**Glycine max HIR1 Band 7 domain-containing protein**

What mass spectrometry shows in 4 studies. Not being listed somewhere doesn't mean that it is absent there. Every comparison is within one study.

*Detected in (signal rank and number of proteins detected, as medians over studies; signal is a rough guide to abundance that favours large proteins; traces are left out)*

* leaf — #450 of 4500 (2 studies, 340 to 560)
* alternative protein food — #1300 of 4300 (1 study)

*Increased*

* flooding (2 days) vs non-flooded, in wild type [roots including hypocotyl of 4-day-old soybean seedlings, cultivar Enrei]: 5.5x (n=3)
* flooding (2 days) vs non-flooded, in mutant line [roots including hypocotyl of 4-day-old soybean seedlings, flooding-tolerant mutant line]: 3.6x (n=3)